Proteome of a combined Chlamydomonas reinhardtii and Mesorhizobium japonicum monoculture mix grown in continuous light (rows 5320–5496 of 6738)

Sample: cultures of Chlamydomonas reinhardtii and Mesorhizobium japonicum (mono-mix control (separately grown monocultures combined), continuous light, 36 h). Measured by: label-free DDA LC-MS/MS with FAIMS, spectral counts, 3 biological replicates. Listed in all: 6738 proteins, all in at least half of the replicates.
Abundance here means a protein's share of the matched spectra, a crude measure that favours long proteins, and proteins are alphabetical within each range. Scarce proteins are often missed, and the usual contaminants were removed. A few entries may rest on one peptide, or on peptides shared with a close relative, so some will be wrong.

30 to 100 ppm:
- CHLRE_01g005900v5 ApaG domain-containing protein from Chlamydomonas reinhardtii
- CHLRE_01g025100v5 Uncharacterized protein from Chlamydomonas reinhardtii
- CHLRE_01g036950v5 Adenosylcobinamide-GDP ribazoletransferase from Chlamydomonas reinhardtii
- CHLRE_02g095121v5 RNA-binding S4 domain-containing protein from Chlamydomonas reinhardtii
- CHLRE_02g099650v5 Uncharacterized protein from Chlamydomonas reinhardtii
- CHLRE_02g142126v5 Uncharacterized protein from Chlamydomonas reinhardtii
- CHLRE_02g146550v5 DUF4346 domain-containing protein from Chlamydomonas reinhardtii
- CHLRE_03g162601v5 CDP-diacylglycerol--glycerol-3-phosphate 3-phosphatidyltransferase from Chlamydomonas reinhardtii
- CHLRE_03g166600v5 DUF4042 domain-containing protein from Chlamydomonas reinhardtii
- CHLRE_03g170550v5 Sfi1 spindle body domain-containing protein from Chlamydomonas reinhardtii
- CHLRE_03g193350v5 Uncharacterized protein from Chlamydomonas reinhardtii
- CHLRE_04g218850v5 Brix domain-containing protein from Chlamydomonas reinhardtii
- CHLRE_06g278162v5 Pherophorin-C3 protein from Chlamydomonas reinhardtii
- CHLRE_06g292650v5 Serine/threonine-protein phosphatase 1 regulatory subunit 10 from Chlamydomonas reinhardtii
- CHLRE_06g309550v5 Nucleotide-diphospho-sugar transferase domain-containing protein from Chlamydomonas reinhardtii
- CHLRE_07g318950v5 C2 domain-containing protein from Chlamydomonas reinhardtii
- CHLRE_07g331250v5 Spermatogenesis-associated protein 20-like TRX domain-containing protein from Chlamydomonas reinhardtii
- CHLRE_07g352251v5 RNA helicase from Chlamydomonas reinhardtii
- CHLRE_07g356150v5 CAAX prenyl protease from Chlamydomonas reinhardtii
- CHLRE_08g369400v5 Uncharacterized protein from Chlamydomonas reinhardtii
- CHLRE_08g378650v5 Ureidoglycolate hydrolase from Chlamydomonas reinhardtii
- CHLRE_09g394917v5 Uncharacterized protein from Chlamydomonas reinhardtii
- CHLRE_09g396450v5 Acid phosphatase from Chlamydomonas reinhardtii
- CHLRE_10g436900v5 Phosphatidate cytidylyltransferase, mitochondrial from Chlamydomonas reinhardtii
- CHLRE_10g449950v5 Uncharacterized protein from Chlamydomonas reinhardtii
- CHLRE_11g467784v5 SOUL heme-binding protein from Chlamydomonas reinhardtii
- CHLRE_12g515550v5 Uncharacterized protein from Chlamydomonas reinhardtii
- CHLRE_12g545177v5 Ribosome-recycling factor, chloroplastic from Chlamydomonas reinhardtii
- CHLRE_12g547800v5 3-beta hydroxysteroid dehydrogenase/isomerase domain-containing protein from Chlamydomonas reinhardtii
- CHLRE_12g552500v5 ZNF380 coiled-coil domain-containing protein from Chlamydomonas reinhardtii
- CHLRE_13g573900v5 Uncharacterized protein from Chlamydomonas reinhardtii
- CHLRE_14g614600v5 Uncharacterized protein from Chlamydomonas reinhardtii
- CHLRE_14g623650v5 alcohol dehydrogenase (NADP(+)) from Chlamydomonas reinhardtii
- CHLRE_15g639750v5 RAP domain-containing protein from Chlamydomonas reinhardtii
- CHLRE_16g688450v5 Uncharacterized protein from Chlamydomonas reinhardtii
- CHLRE_16g689535v5 C3H1-type domain-containing protein from Chlamydomonas reinhardtii
- CHLRE_17g696350v5 Uncharacterized protein from Chlamydomonas reinhardtii
- CHLRE_17g701050v5 C2H2-type domain-containing protein from Chlamydomonas reinhardtii
- CHLRE_17g726150v5 AAA+ ATPase domain-containing protein from Chlamydomonas reinhardtii
- CHLRE_17g729750v5 N-acetyltransferase domain-containing protein from Chlamydomonas reinhardtii
- CHLRE_17g731200v5 Uncharacterized protein from Chlamydomonas reinhardtii
- CHLRE_17g732850v5 Thioredoxin domain-containing protein from Chlamydomonas reinhardtii
- CHLRE_17g734564v5 RNA-editing substrate-binding complex 8 protein HEAT repeats domain-containing protein from Chlamydomonas reinhardtii
- CHLRE_26g756597v5 Uncharacterized protein from Chlamydomonas reinhardtii
- coaE Dephospho-CoA kinase from Mesorhizobium japonicum
- mlr4491 7-methyl-GTP pyrophosphatase from Mesorhizobium japonicum
- msl9551 UPF0337 protein msl9551 from Mesorhizobium japonicum
- prmC Release factor glutamine methyltransferase from Mesorhizobium japonicum
- rlmE Ribosomal RNA large subunit methyltransferase E from Mesorhizobium japonicum
- rnhA Ribonuclease H from Mesorhizobium japonicum
- WP_010909063.1 cysteine desulfurase from Mesorhizobium japonicum
- WP_010909074.1 carbohydrate kinase family protein from Mesorhizobium japonicum
- WP_010909585.1 DNA-processing protein DprA from Mesorhizobium japonicum
- WP_010910387.1 3-methyl-2-oxobutanoate hydroxymethyltransferase from Mesorhizobium japonicum
- WP_010911463.1 2-polyprenylphenol 6-hydroxylase from Mesorhizobium japonicum
- WP_010911745.1 1-acyl-sn-glycerol-3-phosphate acyltransferase from Mesorhizobium japonicum
- WP_010911891.1 CHASE domain-containing protein from Mesorhizobium japonicum
- WP_010913325.1 magnesium/cobalt transporter CorA from Mesorhizobium japonicum
- WP_010913929.1 ABC transporter substrate-binding protein from Mesorhizobium japonicum
- WP_010914256.1 SpoIIE family protein phosphatase from Mesorhizobium japonicum
- WP_010914426.1 L,D-transpeptidase from Mesorhizobium japonicum
- WP_010914843.1 GNAT family N-acetyltransferase from Mesorhizobium japonicum
- WP_010915015.1 SufE family protein from Mesorhizobium japonicum
- WP_010915392.1 HPP family protein from Mesorhizobium japonicum
- WP_010915839.1 hypothetical protein from Mesorhizobium japonicum
- WP_044550314.1 hypothetical protein from Mesorhizobium japonicum
- WP_044550605.1 MOSC domain-containing protein from Mesorhizobium japonicum
- WP_044551014.1 LLM class flavin-dependent oxidoreductase from Mesorhizobium japonicum
- WP_044551369.1 SH3 domain-containing protein from Mesorhizobium japonicum
- WP_157865995.1 hypothetical protein from Mesorhizobium japonicum
- WP_162034350.1 tetratricopeptide repeat protein from Mesorhizobium japonicum

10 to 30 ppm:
- CHLRE_01g022100v5 HECT-type E3 ubiquitin transferase from Chlamydomonas reinhardtii
- CHLRE_01g048000v5 Uncharacterized protein from Chlamydomonas reinhardtii
- CHLRE_01g053750v5 BPL/LPL catalytic domain-containing protein from Chlamydomonas reinhardtii
- CHLRE_02g073250v5 TFIIS central domain-containing protein from Chlamydomonas reinhardtii
- CHLRE_02g089050v5 Hpc2-related domain-containing protein from Chlamydomonas reinhardtii
- CHLRE_02g095114v5 Uncharacterized protein from Chlamydomonas reinhardtii
- CHLRE_02g095134v5 Methyltransferase type 11 domain-containing protein from Chlamydomonas reinhardtii
- CHLRE_02g101635v5 Uncharacterized protein from Chlamydomonas reinhardtii
- CHLRE_02g108800v5 J domain-containing protein from Chlamydomonas reinhardtii
- CHLRE_02g109900v5 Uncharacterized protein from Chlamydomonas reinhardtii
- CHLRE_03g148100v5 Cytochrome b5 heme-binding domain-containing protein from Chlamydomonas reinhardtii
- CHLRE_03g151200v5 Uncharacterized protein from Chlamydomonas reinhardtii
- CHLRE_03g151750v5 Sm domain-containing protein from Chlamydomonas reinhardtii
- CHLRE_03g152100v5 Xrn1 N-terminal domain-containing protein from Chlamydomonas reinhardtii
- CHLRE_03g154700v5 Damage-control phosphatase ARMT1-like metal-binding domain-containing protein from Chlamydomonas reinhardtii
- CHLRE_03g155750v5 C-type lectin domain-containing protein from Chlamydomonas reinhardtii
- CHLRE_03g179941v5 Uncharacterized protein from Chlamydomonas reinhardtii
- CHLRE_03g181400v5 aminodeoxychorismate synthase from Chlamydomonas reinhardtii
- CHLRE_03g183050v5 Uncharacterized protein from Chlamydomonas reinhardtii
- CHLRE_03g187950v5 DNA2/NAM7 helicase-like C-terminal domain-containing protein from Chlamydomonas reinhardtii
- CHLRE_03g193250v5 2'-phosphotransferase from Chlamydomonas reinhardtii
- CHLRE_03g202897v5 UBC core domain-containing protein from Chlamydomonas reinhardtii
- CHLRE_03g203000v5 Uncharacterized protein from Chlamydomonas reinhardtii
- CHLRE_04g217952v5 C2HC/C3H-type domain-containing protein from Chlamydomonas reinhardtii
- CHLRE_04g220300v5 Uncharacterized protein from Chlamydomonas reinhardtii
- CHLRE_05g242950v5 Mitochondrial ribosomal protein L22 from Chlamydomonas reinhardtii
- CHLRE_05g247550v5 Glutathione S-transferase from Chlamydomonas reinhardtii
- CHLRE_06g275000v5 Bidirectional sugar transporter SWEET from Chlamydomonas reinhardtii
- CHLRE_06g283800v5 Uncharacterized protein from Chlamydomonas reinhardtii
- CHLRE_06g295050v5 F-box domain-containing protein from Chlamydomonas reinhardtii
- CHLRE_07g329150v5 RNA helicase from Chlamydomonas reinhardtii
- CHLRE_07g334550v5 Uncharacterized protein from Chlamydomonas reinhardtii
- CHLRE_07g349450v5 Mediator of RNA polymerase II transcription subunit 22 from Chlamydomonas reinhardtii
- CHLRE_07g351750v5 rRNA processing protein EBP2 from Chlamydomonas reinhardtii
- CHLRE_07g354500v5 HSF-type DNA-binding domain-containing protein from Chlamydomonas reinhardtii
- CHLRE_08g358559v5 Uncharacterized protein from Chlamydomonas reinhardtii
- CHLRE_08g380650v5 Glycosyl transferase CAP10 domain-containing protein from Chlamydomonas reinhardtii
- CHLRE_09g389652v5 CCHC-type domain-containing protein from Chlamydomonas reinhardtii
- CHLRE_09g389801v5 Uncharacterized protein from Chlamydomonas reinhardtii
- CHLRE_09g393950v5 AAA+ ATPase domain-containing protein from Chlamydomonas reinhardtii
- CHLRE_09g397300v5 Lon N-terminal domain-containing protein from Chlamydomonas reinhardtii
- CHLRE_09g401182v5 AAA+ ATPase domain-containing protein from Chlamydomonas reinhardtii
- CHLRE_09g408000v5 Uncharacterized protein from Chlamydomonas reinhardtii
- CHLRE_10g454400v5 RING-type domain-containing protein from Chlamydomonas reinhardtii
- CHLRE_10g454550v5 Cytochrome c oxidase assembly protein COX19 from Chlamydomonas reinhardtii
- CHLRE_10g457150v5 Protein FAM91A1 from Chlamydomonas reinhardtii
- CHLRE_10g462750v5 Elongator complex protein 2 from Chlamydomonas reinhardtii
- CHLRE_12g484100v5 DNA-directed RNA polymerases I and III subunit RPAC2 from Chlamydomonas reinhardtii
- CHLRE_12g490600v5 Uncharacterized protein from Chlamydomonas reinhardtii
- CHLRE_12g503800v5 SET domain-containing protein from Chlamydomonas reinhardtii
- CHLRE_12g504400v5 Uncharacterized protein from Chlamydomonas reinhardtii
- CHLRE_12g508450v5 MYND-type domain-containing protein from Chlamydomonas reinhardtii
- CHLRE_12g514700v5 AB hydrolase-1 domain-containing protein from Chlamydomonas reinhardtii
- CHLRE_12g515150v5 MICOS complex subunit MIC10 from Chlamydomonas reinhardtii
- CHLRE_12g518107v5 Uncharacterized protein from Chlamydomonas reinhardtii
- CHLRE_12g524450v5 Protein tyrosine phosphatase from Chlamydomonas reinhardtii
- CHLRE_12g527650v5 Uncharacterized protein from Chlamydomonas reinhardtii
- CHLRE_12g535450v5 Uncharacterized protein from Chlamydomonas reinhardtii
- CHLRE_12g547500v5 Uncharacterized protein from Chlamydomonas reinhardtii
- CHLRE_12g547700v5 Tubulin--tyrosine ligase-like protein 5 from Chlamydomonas reinhardtii
- CHLRE_12g556400v5 Transcription factor CBF/NF-Y/archaeal histone domain-containing protein from Chlamydomonas reinhardtii
- CHLRE_12g561100v5 Uncharacterized protein from Chlamydomonas reinhardtii
- CHLRE_13g569700v5 Uncharacterized protein from Chlamydomonas reinhardtii
- CHLRE_13g573750v5 Uncharacterized protein from Chlamydomonas reinhardtii
- CHLRE_13g582250v5 Cytosolic endo-beta-N-acetylglucosaminidase TIM barrel domain-containing protein from Chlamydomonas reinhardtii
- CHLRE_13g586600v5 Cytochrome b561 domain-containing protein from Chlamydomonas reinhardtii
- CHLRE_13g591450v5 Inward rectifier potassium channel C-terminal domain-containing protein from Chlamydomonas reinhardtii
- CHLRE_14g611250v5 DM10 domain-containing protein from Chlamydomonas reinhardtii
- CHLRE_14g616750v5 Uncharacterized protein from Chlamydomonas reinhardtii
- CHLRE_15g639550v5 Uncharacterized protein from Chlamydomonas reinhardtii
- CHLRE_16g650350v5 Helicase-associated domain-containing protein from Chlamydomonas reinhardtii
- CHLRE_16g655650v5 SnoaL-like domain-containing protein from Chlamydomonas reinhardtii
- CHLRE_16g679300v5 Uncharacterized protein from Chlamydomonas reinhardtii
- CHLRE_17g746247v5 Uncharacterized protein from Chlamydomonas reinhardtii
- CHLRE_19g750697v5 RAP domain-containing protein from Chlamydomonas reinhardtii
- rnhB Ribonuclease HII from Mesorhizobium japonicum
- SLT2 Sodium/sulfate cotransporter 2 from Chlamydomonas reinhardtii
- WP_010909423.1 AraC family transcriptional regulator from Mesorhizobium japonicum
- WP_010910358.1 NAD(P)-dependent oxidoreductase from Mesorhizobium japonicum
- WP_010912176.1 transglutaminase family protein from Mesorhizobium japonicum
- WP_010912588.1 SDR family oxidoreductase from Mesorhizobium japonicum
- WP_010912773.1 inositol monophosphatase family protein from Mesorhizobium japonicum
- WP_010912963.1 ABC transporter substrate-binding protein from Mesorhizobium japonicum
- WP_010913116.1 ABC transporter substrate-binding protein from Mesorhizobium japonicum
- WP_010913131.1 dTDP-4-dehydrorhamnose 3,5-epimerase family protein from Mesorhizobium japonicum
- WP_010913680.1 aspartate aminotransferase family protein from Mesorhizobium japonicum
- WP_010913824.1 carbamoyltransferase from Mesorhizobium japonicum
- WP_010914040.1 PfkB family carbohydrate kinase from Mesorhizobium japonicum
- WP_010914228.1 FAD-binding oxidoreductase from Mesorhizobium japonicum
- WP_010914235.1 M81 family metallopeptidase from Mesorhizobium japonicum
- WP_010914406.1 P1 family peptidase from Mesorhizobium japonicum
- WP_010914445.1 hypothetical protein from Mesorhizobium japonicum
- WP_010914564.1 substrate-binding domain-containing protein from Mesorhizobium japonicum
- WP_010914577.1 GMC family oxidoreductase from Mesorhizobium japonicum
- WP_010914677.1 Gfo/Idh/MocA family oxidoreductase from Mesorhizobium japonicum
- WP_010914945.1 hypothetical protein from Mesorhizobium japonicum
- WP_010915376.1 YMGG-like glycine zipper-containing protein from Mesorhizobium japonicum
- WP_044547924.1 tyrosine phosphatase family protein from Mesorhizobium japonicum
- WP_044548239.1 PadR family transcriptional regulator from Mesorhizobium japonicum
- WP_044548272.1 BrnA antitoxin family protein from Mesorhizobium japonicum
- WP_044548354.1 ABC transporter ATP-binding protein/permease from Mesorhizobium japonicum
- WP_044548692.1 methyl-accepting chemotaxis protein from Mesorhizobium japonicum
- WP_044548755.1 bifunctional allantoicase/(S)-ureidoglycine aminohydrolase from Mesorhizobium japonicum
- WP_044548823.1 ABC transporter ATP-binding protein/permease from Mesorhizobium japonicum
- WP_044548881.1 type II and III secretion system protein family protein from Mesorhizobium japonicum
- WP_157865851.1 hypothetical protein from Mesorhizobium japonicum